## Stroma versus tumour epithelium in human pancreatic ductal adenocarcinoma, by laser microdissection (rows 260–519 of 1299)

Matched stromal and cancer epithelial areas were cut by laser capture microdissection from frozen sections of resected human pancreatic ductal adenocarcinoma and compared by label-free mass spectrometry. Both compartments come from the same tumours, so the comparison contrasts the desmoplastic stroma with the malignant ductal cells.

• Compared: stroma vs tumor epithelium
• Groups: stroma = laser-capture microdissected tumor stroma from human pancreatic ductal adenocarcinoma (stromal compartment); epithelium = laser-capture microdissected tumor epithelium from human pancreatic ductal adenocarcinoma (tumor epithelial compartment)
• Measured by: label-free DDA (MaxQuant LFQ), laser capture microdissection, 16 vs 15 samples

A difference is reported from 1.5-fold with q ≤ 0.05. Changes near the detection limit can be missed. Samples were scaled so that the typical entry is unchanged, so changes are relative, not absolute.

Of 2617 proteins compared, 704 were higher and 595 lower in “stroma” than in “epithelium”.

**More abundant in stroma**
gene	factor	consistent_replicates
PDLIM4	7.5x	16/16
KNG1	7.5x	16/16
APOB	7.4x	16/16
PDLIM7	7.3x	16/16
FERMT2	7.3x	16/16
IGHG1	7.3x	16/16
TPSAB1/TPSB2/TPSD1/…	7.2x	16/16
IGLV3-21	7.2x	15/15
CPA3	7.2x	10/10
MYLK	7.2x	16/16
IGHM	7.2x	16/16
IGHG2	7.2x	15/16
HRG	7.1x	16/16
FGG	7.1x	16/16
SGCD	7x	15/15
FLNA	7x	16/16
SERPINA4	7x	16/16
IGKV3-15/IGKV3D-7	7x	12/12
ALB	7x	16/16
TF	6.9x	16/16
MCAM	6.9x	14/14
CP	6.9x	16/16
IGKV4-1	6.9x	11/11
F2	6.8x	16/16
C6	6.8x	16/16
IGHG3	6.8x	16/16
THSD4	6.8x	15/15
UCHL1	6.6x	16/16
A1BG	6.6x	16/16
LOXL1	6.6x	16/16
APOE	6.5x	16/16
HPX	6.5x	16/16
ITGA5	6.5x	11/11
IGHA1	6.4x	16/16
ALDH1L2	6.4x	16/16
MRC2	6.4x	16/16
PTK7	6.3x	14/14
COL15A1	6.3x	15/15
C3	6.2x	16/16
PCOLCE	6.2x	16/16
LMCD1	6.2x	16/16
IGLL5/IGLC1	6.2x	16/16
APOA4	6.2x	16/16
GPX3	6.1x	16/16
FAP	6.1x	15/15
KANK2/KANK1	6.1x	16/16
LBP	6.1x	16/16
VIM	6x	16/16
PLXDC2	6x	11/11
AHSG	5.9x	16/16
CFI	5.9x	16/16
EPB41L2	5.9x	16/16
ANGPTL2/ANGPTL6	5.9x	14/14
COL11A1	5.9x	12/12
TLN2	5.8x	16/16
ELN	5.8x	16/16
ANXA6	5.8x	16/16
C4BPA	5.8x	15/16
LRP1	5.7x	16/16
SULF1	5.6x	15/15
C4A	5.6x	12/12
PLG/PLGLB1/PLGLA	5.5x	16/16
CSRP2	5.5x	15/15
IGHA2	5.5x	16/16
APOA1	5.5x	16/16
IGHG4	5.5x	14/14
LGALS1	5.4x	16/16
P0DOX3	5.4x	11/11
CLEC11A	5.4x	14/14
HTRA1	5.3x	14/14
GGT5	5.3x	16/16
IGHV4-61/IGHV4-59/IGHV4-34/…	5.3x	16/16
IGFBP7	5.3x	16/16
ZZEF1	5.3x	13/15
CLU	5.3x	16/16
CHD9	5.2x	12/12
CSRP1	5.2x	16/16
LAMA4	5.2x	16/16
IKBIP	5.2x	15/15
F12	5.2x	15/15
BASP1	5.2x	14/15
SUSD2	5.2x	14/14
BST1	5.2x	16/16
TGFB1I1	5.2x	16/16
CPB2	5.2x	13/13
HTRA3	5.2x	12/12
MFAP4	5.1x	12/12
SERPINA1	5.1x	16/16
GLIPR2	5.1x	13/13
COL4A2	5.1x	16/16
FTL	5.1x	15/16
CLIC4	5x	16/16
KLKB1	5x	9/9
SERPINA3	5x	16/16
IGKV3-20	4.9x	16/16
NID2	4.9x	16/16
PGAM5	4.8x	12/12
APOH	4.8x	16/16
SOD3	4.8x	14/16
MZB1	4.8x	7/8
GIMAP4	4.7x	11/11
ENTPD1	4.7x	13/13
LIMS1/LIMS3	4.7x	16/16
NRP1	4.7x	15/15
LOXL2	4.7x	9/9
CFD	4.7x	16/16
JCHAIN	4.7x	16/16
PON1	4.7x	16/16
ITGA1	4.6x	15/15
RAB23	4.6x	15/15
RFTN1	4.6x	15/15
EMILIN2	4.5x	16/16
IGHV3-74	4.5x	15/15
PXDN	4.4x	14/14
PARVA/PARVB	4.4x	16/16
ZYX	4.3x	15/16
ECM1	4.3x	16/16
CDH13	4.2x	11/11
ENG	4.2x	13/13
MXRA7	4.2x	11/11
PRKG1	4.2x	16/16
CD55	4.2x	15/16
KCTD12/KCTD16/KCTD8	4.1x	16/16
TLN1	4.1x	16/16
RCN3	4.1x	16/16
MYL1/MYL3	4.1x	11/11
ABI3BP	4.1x	11/11
LRRC15	4.1x	8/8
IGFALS	4.1x	12/12
COL21A1	4.1x	11/11

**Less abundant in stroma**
gene	factor	consistent_replicates
RDH11	3.5x	8/8
XRN2	3.5x	8/8
NCEH1	3.5x	10/10
TOR1AIP1	3.5x	16/16
CBX3	3.4x	13/13
SORD	3.4x	12/12
DNAJC10	3.4x	11/11
SLC25A5/SLC25A31	3.4x	16/16
MYO18A	3.4x	13/13
ITPR3	3.3x	7/8
VAMP8	3.3x	4/4
PDCD4	3.3x	12/13
NUMA1	3.3x	16/16
HSPE1	3.2x	16/16
CHD4/CHD5	3.2x	6/6
SAMM50	3.2x	11/11
TMEM165	3.2x	2/2
EZR	3.2x	16/16
TM9SF4	3.2x	9/9
EIF4A3	3.2x	16/16
UQCRC1	3.1x	15/16
HSD17B11	3.1x	16/16
DNAJB11	3.1x	14/15
ECI1	3.1x	14/14
MIA2	3.1x	5/5
MYH14	3.1x	16/16
SNRNP70	3.1x	14/14
ARFIP1	3.1x	10/10
HNRNPUL1	3.1x	15/15
API5	3.1x	13/13
UQCRFS1/UQCRFS1P1	3.1x	13/14
OPLAH	3.1x	2/2
CNOT1	3x	12/12
MCU	3x	14/14
HACD3	3x	12/12
FARSA	3x	12/12
SRC/SRMS	3x	13/13
NPM1	3x	15/15
MACROH2A2	2.9x	16/16
EFTUD2	2.9x	16/16
SF3B2	2.9x	15/15
NIPSNAP1	2.9x	6/6
ATP1A1/ATP1A3/ATP1A4/…	2.9x	16/16
TUBA4A	2.9x	14/14
SPR/NFIL3	2.9x	9/10
UQCRC2	2.9x	15/16
VDAC1	2.9x	16/16
SDHA	2.9x	16/16
MIA3	2.9x	7/7
NDUFB4	2.8x	12/12
ARL1	2.8x	16/16
HNRNPL	2.8x	15/15
SRSF6	2.8x	10/10
RSL1D1	2.8x	11/11
HDHD3	2.8x	4/4
EPS8L2	2.8x	3/3
DNAJB1	2.8x	11/11
COX4I1	2.8x	16/16
HNRNPM	2.8x	16/16
UQCR10	2.8x	10/10
HSD17B12	2.8x	16/16
OSBP/OSBP2	2.8x	12/12
NUDT21	2.8x	10/10
DLD	2.8x	16/16
SCP2	2.8x	15/15
HNRNPF	2.7x	16/16
NAPRT	2.7x	13/13
CYB5B	2.7x	11/11
CLINT1	2.7x	9/11
TOP2B	2.7x	12/12
SRSF11	2.7x	9/9
CTNNB1	2.7x	16/16
MARS1	2.7x	12/12
CISD2	2.7x	16/16
COX5B	2.7x	16/16
RBM14	2.7x	10/10
ACSL3	2.7x	8/8
UBR4	2.7x	8/8
NSDHL	2.7x	2/2
HMGB1/HMGB1P1	2.6x	14/15
DKC1	2.6x	8/8
MT-CO2	2.6x	15/15
CPT1A	2.6x	6/6
RPL3	2.6x	16/16
UGGT1	2.6x	16/16
OGDH/OGDHL	2.6x	15/16
MATR3	2.6x	16/16
ETHE1	2.6x	15/15
DHX9	2.6x	16/16
NCL	2.6x	16/16
MRPL12	2.6x	7/7
DDX46	2.6x	4/4
RBM39/RBM23	2.6x	16/16
SRRT	2.6x	15/15
SMC1A	2.5x	12/13
ATAD3A	2.5x	11/11
FEN1	2.5x	5/5
TMX1	2.5x	11/11
TAP2	2.5x	12/12
DNAJC3	2.5x	14/14
NNT	2.5x	15/16
RCC1	2.5x	6/6
EPRS1	2.5x	16/16
NOP56	2.5x	16/16
FUS	2.5x	14/14
FH	2.5x	16/16
FAM3C	2.5x	15/15
U2AF2	2.5x	16/16
SFXN1	2.5x	16/16
SF3B3	2.5x	16/16
PRKDC	2.5x	16/16
TTLL12	2.5x	16/16
SRSF9	2.5x	6/6
IMMT	2.4x	15/16
H3-3A/H3C15/H3C1/…	2.4x	13/16
CRYZ	2.4x	16/16
HNRNPAB	2.4x	15/15
SUN1	2.4x	9/9
EIF3B	2.4x	16/16
RCC2	2.4x	16/16
RPL26	2.4x	10/10
HNRNPR	2.4x	16/16
IDH3B	2.4x	9/9
SLC25A13	2.4x	15/16
SCRIB	2.4x	3/3
EIF2A	2.4x	6/7
COPZ1	2.4x	15/15
HSD17B4	2.4x	16/16
RPL21	2.4x	13/15
GRPEL1	2.4x	3/3